## Borcs5, BLOC-1-related complex subunit 5 in Rattus norvegicus

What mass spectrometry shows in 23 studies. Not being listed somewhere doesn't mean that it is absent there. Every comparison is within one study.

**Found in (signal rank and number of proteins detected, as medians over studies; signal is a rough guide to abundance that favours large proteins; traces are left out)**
  cerebellar white matter [#1700 of 4900 (1 study)]
  bone marrow mesenchymal stromal cells [#2100 of 7300 (1 study)]
  cerebellum molecular layer [#1900 of 5100 (1 study)]
  nucleus accumbens [#2500 of 5900 (2 studies, 2300 to 2700)]
  medial amygdala [#2200 of 4500 (1 study)]
  cultured neuronal cells [#2700 of 6300 (1 study)]
  neurointermediate lobe of pituitary [#3000 of 7000 (1 study)]
  spinal cord [#3000 of 6700 (2 studies, 2800 to 3100)]
  testis [#2700 of 5600 (1 study)]
  cardiomyocytes [#2300 of 4000 (1 study)]
  medial prefrontal cortex [#2600 of 4500 (1 study)]
  NR8383 cells [#3000 of 6000 (1 study)]
  kidney [#3400 of 7600 (2 studies, 2000 to 4800)]
  hippocampus [#3800 of 8000 (3 studies, 2100 to 4700)]
  atrial cardiomyocytes [#3000 of 4400 (1 study)]
  kidney tubules [#3500 of 5900 (1 study)]
  frontal cortex [#3600 of 5800 (2 studies, 3100 to 4000)]
  glomerulus [#3800 of 6200 (1 study)]
  INS-1E cells [#5000 of 10000 (1 study)]
  heart [#4500 of 6700 (1 study)]

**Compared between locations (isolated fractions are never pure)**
  testis vs kidney, in Rattus norvegicus: 4-fold higher (n=4)